**Homo sapiens Constitutive coactivator of peroxisome proliferator-activated receptor gamma (FAM120B) (entries 1 to 170 of 340)**

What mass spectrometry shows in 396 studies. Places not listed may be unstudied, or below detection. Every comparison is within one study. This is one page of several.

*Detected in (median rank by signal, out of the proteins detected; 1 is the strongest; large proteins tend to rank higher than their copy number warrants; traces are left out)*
LM2 cells | #1000 of 7400 (1 study)
mesangial cells | #1200 of 6800 (1 study)
cultured breast cell line | #1400 of 6900 (1 study)
intestinal organoid monolayers | #1400 of 6300 (1 study)
myotubes | #1400 of 4800 (1 study)
intestinal organoid monolayers (Homo sapiens with microbial community) | #1700 of 6300 (1 study)
lentoid bodies | #2200 of 8700 (1 study)
urothelial cells (Homo sapiens with BK polyomavirus) | #2000 of 7500 (1 study)
urothelial cells | #2000 of 7500 (1 study)
dentate gyrus | #1600 of 4900 (1 study)
NCI-H660 cells | #2300 of 9500 (1 study)
renal proximal tubular epithelial cells | #2100 of 7500 (1 study)
brain | #1400 of 3400 (2 studies, 220 to 2600)
renal proximal tubular epithelial cells (Homo sapiens with BK polyomavirus) | #2200 of 7500 (1 study)
iPSC-derived neuronal cells | #2200 of 7600 (1 study)
iPSC-derived neural cells | #2400 of 8300 (1 study)
kidney tubular epithelial cells | #2500 of 9200 (1 study)
HL-60 cells | #2100 of 5900 (1 study)
LX-2 cells | #2400 of 7300 (2 studies, 2100 to 2700)
medulloblastoma tumor | #2600 of 8300 (1 study)
soleus muscle | #2200 of 5800 (1 study)
KBM-7 cells | #2600 of 7500 (1 study)
MCF7 and T47D cells | #2600 of 7400 (1 study)
GSC456 glioblastoma stem cells | #2500 of 7000 (1 study)
blood outgrowth endothelial cells | #2800 of 8300 (1 study)
DAOY cells | #2300 of 5900 (2 studies, 2300 to 2400)
placenta barrier model | #2600 of 7000 (1 study)
pancreatic neuroendocrine neoplasm | #2500 of 7000 (1 study)
cortical organoids | #2300 of 5400 (2 studies, 1800 to 2700)
iPSC-derived neurons | #2700 of 7500 (4 studies, 2500 to 3400)
Hs 578T cells | #2300 of 5500 (1 study)
HT-1080 cells | #2900 of 8500 (2 studies, 2200 to 3600)
Flp-In 293 cells | #2800 of 7700 (1 study)
differentiated neurons | #1800 of 3200 (1 study)
NALM-6 cells | #2900 of 8100 (1 study)
LS180 cells | #3400 of 11000 (1 study)
skeletal muscle myotubes | #1900 of 3300 (1 study)
cholangiocytes | #2800 of 7500 (1 study)
MDA-MB-231 cells | #2700 of 6600 (11 studies, middle half 2200 to 3200)
KM12L4a cells | #2500 of 5600 (1 study)
brain endothelial cells | #3000 of 8500 (1 study)
kidney endothelial cells | #3000 of 8500 (1 study)
medulloblastoma | #2900 of 7700 (2 studies, 2600 to 3300)
brain microvascular endothelial cells | #2600 of 6300 (2 studies, 1900 to 3400)
OCI-Ly1 cells | #3000 of 7900 (1 study)
naive T cells | #2500 of 5400 (1 study)
hTERT RPE-1 cells | #3000 of 7800 (2 studies, 1900 to 4100)
LS174T cells | #2600 of 6000 (1 study)
aortic endothelial cells | #3200 of 8600 (1 study)
SCaBER cells | #2500 of 5400 (1 study)
prostate cancer organoids | #2900 of 7100 (1 study)
ARPE-19 cells | #3100 of 8300 (1 study)
cardiac endothelial cells | #3200 of 8400 (1 study)
SW620 cells | #2800 of 6500 (1 study)
MFM223 and MDA-MB-231 cells | #2900 of 6900 (1 study)
pancreatic islets | #2900 of 6900 (1 study)
lung endothelial cells | #3200 of 8500 (1 study)
iPSC-derived endothelial cells | #2900 of 6700 (1 study)
TEX cells | #2900 of 6800 (1 study)
kidney | #2800 of 6400 (1 study)
U937 cells | #2800 of 6400 (3 studies, 2600 to 3100)
skin fibroblasts | #2800 of 6500 (2 studies, 2800 to 2900)
synovial membrane | #3000 of 7000 (1 study)
1BR3-hTERT cells | #3100 of 7400 (1 study)
substantia nigra | #2600 of 5200 (1 study)
memory T cells | #2700 of 5500 (1 study)
RC-K8 cells | #3200 of 7800 (1 study)
high-grade glioma | #2400 of 4600 (1 study)
MDA-MB-231-LM2 cells | #2700 of 5600 (1 study)
THP-1 macrophages (Homo sapiens with Vaccinia virus) | #3100 of 7200 (1 study)
liver endothelial cells | #3300 of 8400 (1 study)
cerebral organoids | #3200 of 7500 (3 studies, 2600 to 3200)
CD4+ T cells | #3200 of 7700 (2 studies, 2800 to 3600)
tumor pericytes | #2700 of 5600 (1 study)
K029A cells | #2900 of 6300 (1 study)
JJN-3 cells | #3400 of 8400 (1 study)
DLD-1 cells | #3300 of 7800 (4 studies, 2800 to 4800)
pericytes | #3000 of 6500 (1 study)
iPSC-derived midbrain progenitor cells | #3000 of 6700 (1 study)
peripheral blood mononuclear cells | #2800 of 5700 (2 studies, 2100 to 3600)
GP2d cells | #3100 of 6700 (1 study)
D283 Med cells | #3700 of 9600 (1 study)
iPSC-derived cardiac cells | #3200 of 6800 (1 study)
HFFF-TERT fibroblasts (Homo sapiens with Human betaherpesvirus 5) | #3200 of 7000 (2 studies, 2900 to 3600)
22Rv1 cells | #3300 of 7300 (1 study)
embryonic stem cells | #3700 of 9000 (3 studies, 3600 to 4700)
T-REx-293 cells | #3700 of 8900 (1 study)
SNU-423 cells | #3200 of 6600 (1 study)
Flp-In T-REx 293 cells | #3600 of 8300 (1 study)
THP-1 macrophages | #3100 of 6300 (2 studies, 2800 to 3400)
T47D cells | #2900 of 5600 (3 studies, 2800 to 3300)
SaOS-2 cells | #3300 of 7000 (1 study)
glioblastoma cells | #3300 of 7200 (3 studies, 3200 to 3600)
Merkel cell carcinoma xenograft tumor (Homo sapiens with Mus musculus) | #4100 of 11000 (1 study)
bronchial epithelial cells | #2400 of 3700 (1 study)
skeletal muscle | #2600 of 4400 (2 studies, 2600 to 2700)
Purkinje cells | #2300 of 3400 (1 study)
HFFF-TERT fibroblasts | #3300 of 6900 (2 studies, 2100 to 4500)
retinal pigment epithelium | #3400 of 7100 (1 study)
dermal fibroblasts | #3200 of 6100 (4 studies, 2100 to 4000)
adrenal gland | #3400 of 6900 (2 studies)
TT cells | #3600 of 8100 (1 study)
melanoma cells | #3500 of 7400 (1 study)
WaGa cells (Homo sapiens with Merkel cell polyomavirus) | #2600 of 4200 (1 study)
H1299 cells | #3500 of 7500 (2 studies, 3300 to 3800)
HFFF-TERT fibroblasts (Homo sapiens with Vaccinia virus) | #3400 of 6900 (2 studies, 2100 to 4700)
SK-BR-3 cells | #3100 of 5600 (1 study)
jejunal enteroids | #3400 of 6700 (1 study)
colon cancer cells | #3200 of 6100 (1 study)
liver sinusoidal endothelial cells | #3400 of 6800 (1 study)
T cells | #2800 of 4400 (3 studies, 2000 to 3400)
mesenchymal stem cells | #3400 of 6900 (2 studies, 2200 to 4700)
HUVEC | #3600 of 7500 (4 studies, 3000 to 4700)
LGG275 astrocytoma cells | #3000 of 5300 (1 study)
PANC-1 cells | #3600 of 7200 (4 studies, 2100 to 4100)
SK-MEL-28 cells | #4400 of 11000 (1 study)
cultured adipocytes | #3300 of 6000 (1 study)
pericytes (Homo sapiens with Human immunodeficiency virus 1 with Severe acute respiratory syndrome coronavirus 2) | #3400 of 6500 (1 study)
HEK293 cells | #3700 of 7700 (16 studies, middle half 3200 to 4000)
pericytes (Homo sapiens with Severe acute respiratory syndrome coronavirus 2) | #3400 of 6500 (1 study)
iPSC-derived astrocytes | #3500 of 6900 (3 studies, 2800 to 3500)
Hep3B2.1-7 cells | #3400 of 6600 (1 study)
cancer cell lines | #3600 of 7300 (1 study)
A673 cells | #3300 of 5900 (2 studies, 2700 to 3900)
induced neurons | #3700 of 7600 (3 studies, 2100 to 3900)
HEK293 Flp-In cells | #3900 of 8400 (1 study)
hepatic stellate cells | #3400 of 6400 (1 study)
germinal vesicle oocytes | #3300 of 6000 (1 study)
OPM-2 cells | #3900 of 8100 (1 study)
MD55A3 cells | #3800 of 7700 (1 study)
prefrontal cortex | #4000 of 8500 (1 study)
Jurkat cells | #3700 of 7500 (8 studies, middle half 3400 to 4200)
PC-3 cells | #3900 of 7900 (2 studies, 3000 to 4800)
AML cells | #3400 of 6200 (2 studies, 2500 to 4300)
KYSE-270 cells | #4000 of 8300 (1 study)
LNCaP cells | #3600 of 6700 (3 studies, 2800 to 4500)
bone marrow mesenchymal stromal cells | #3300 of 5800 (1 study)
pancreatic stellate cells | #2800 of 4200 (1 study)
LPS141 cells | #3600 of 6600 (1 study)
RCC4 cells | #3500 of 6300 (1 study)
BT-549 cells | #3400 of 5900 (2 studies, 3200 to 3500)
temporal cortex | #3000 of 4800 (2 studies, 2900 to 3200)
iPSC-derived cortical neurons | #3300 of 5500 (2 studies, 2400 to 4100)
HEK293T cells | #3800 of 7300 (17 studies, middle half 3600 to 4400)
A375 cells | #4100 of 8500 (2 studies, 3200 to 5000)
iPSC-derived dopaminergic neurons | #4200 of 8800 (1 study)
synovial fibroblasts | #3400 of 6000 (1 study)
iPSC-derived cardiomyocytes | #3600 of 6500 (3 studies, 3400 to 4400)
blood platelets | #2900 of 4100 (1 study)
U2OS cells | #3900 of 7600 (7 studies, 3100 to 4800)
K562 cells | #3800 of 7200 (12 studies, middle half 3500 to 4000)
fibroblasts (Homo sapiens with human cytomegalovirus) | #3700 of 6600 (1 study)
vertebra bone marrow | #3300 of 5400 (1 study)
prostate cancer cells | #4100 of 8400 (2 studies, 2500 to 5800)
KM12 cells | #3700 of 6700 (1 study)
endothelial colony forming cells | #4100 of 8300 (1 study)
WM239A cells | #3800 of 7200 (1 study)
sperm | #3700 of 6800 (2 studies, 2700 to 4800)
iPSC-derived macrophages | #4300 of 9100 (1 study)
COR-L24 cells | #4200 of 8500 (1 study)
MEG-01 cells | #3900 of 7300 (2 studies)
HFFF-TERT fibroblasts (Homo sapiens with human cytomegalovirus) | #3900 of 7300 (1 study)
fibroblasts (Homo sapiens with Murine respirovirus) | #3900 of 7300 (1 study)
articular chondrocytes | #3900 of 7200 (1 study)
U1 cells (Homo sapiens with Human immunodeficiency virus 1) | #3700 of 6400 (1 study)
MCF-7 cells | #3900 of 7200 (11 studies, middle half 3300 to 4000)
SK-MEL-2 cells | #3800 of 6600 (1 study)
MIA PaCa-2 cells | #3900 of 7000 (3 studies, 3700 to 5000)
OVCAR-8 cells | #3600 of 6000 (1 study)
MV4-11 cells | #4000 of 7400 (3 studies, 3200 to 4400)